## Rhizobium favelukesii 60 kDa chaperonin (groL)

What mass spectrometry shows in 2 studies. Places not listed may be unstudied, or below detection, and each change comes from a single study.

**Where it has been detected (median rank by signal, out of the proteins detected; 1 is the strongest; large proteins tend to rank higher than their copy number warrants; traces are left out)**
cultured cells | rank 1 of 3300 (1 study)

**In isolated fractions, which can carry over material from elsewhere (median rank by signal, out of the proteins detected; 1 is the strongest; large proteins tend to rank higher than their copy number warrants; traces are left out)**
cultured cells, cytosol | rank 1 of 1800 (1 study)
cultured cells, membranes | rank 8 of 2800 (1 study)
cultured cells, culture medium | rank 19 of 1000 (1 study)